Title: tRNA pseudouridine(55) synthase (At5g14460) in Arabidopsis thaliana

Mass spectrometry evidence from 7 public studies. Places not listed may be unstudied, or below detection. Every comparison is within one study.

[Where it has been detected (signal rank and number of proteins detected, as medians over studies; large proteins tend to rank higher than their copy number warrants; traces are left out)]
• seedling	#3500 of 6100 (2 studies, 2900 to 4200)
• whole plant	#5000 of 8500 (2 studies, 4000 to 5900)

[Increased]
• 24 h white light vs 0 h (etiolated), in whole seedlings of Arabidopsis thaliana Col-0 grown 3 days in the dark: 2.5× (n=3)
• 72 h white light vs 0 h (etiolated), in whole seedlings of Arabidopsis thaliana Col-0 grown 3 days in the dark: 3.5× (n=3)
• 96 h white light vs 0 h (etiolated), in whole seedlings of Arabidopsis thaliana Col-0 grown 3 days in the dark: 3.8× (n=3)

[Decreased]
• nitrogen starvation vs control with nitrogen, in Arabidopsis thaliana Col-0 plants: 12× (n=4)
• nitrogen starvation vs control with nitrogen, in atg5 knockout, in Arabidopsis thaliana plants: 39× (n=4)
• nitrogen starvation vs control with nitrogen, in atg7 knockout, in Arabidopsis thaliana plants: quantified only in atg7 control (n=4)
• nitrogen starvation vs control with nitrogen, in atg8 nine-gene mutant, in Arabidopsis thaliana plants: 12× (n=4)

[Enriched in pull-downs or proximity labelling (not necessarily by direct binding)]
• mtIF3-HA pull-down vs wild-type control pull-down, in anti-HA pull-downs from mitochondria purified from Arabidopsis thaliana: quantified only in mtIF3-HA (n=2)
• pri-miR159a stem-loop RNA pull-down vs empty beads, in streptavidin bead pull-downs of nucleoplasmic extracts from aerial parts of 14-day-old Arabidopsis thaliana Col-0 plants: 3.9× (n=4)